Title: isochorismatase domain-containing protein 2 isoform X1 (XP_020950699.1), Sus scrofa

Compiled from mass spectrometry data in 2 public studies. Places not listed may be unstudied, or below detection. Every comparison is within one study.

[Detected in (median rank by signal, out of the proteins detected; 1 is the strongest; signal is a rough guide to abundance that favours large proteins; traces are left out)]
- heart: rank 510 of 1300 (2 studies, 410 to 610)
- skeletal muscle: rank 960 of 1800 (2 studies, 780 to 1100)

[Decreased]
- skeletal muscle of domestic pigs; DMD exon 52 deletion vs wild type, younger than 1 week: 1.9-fold (n=4)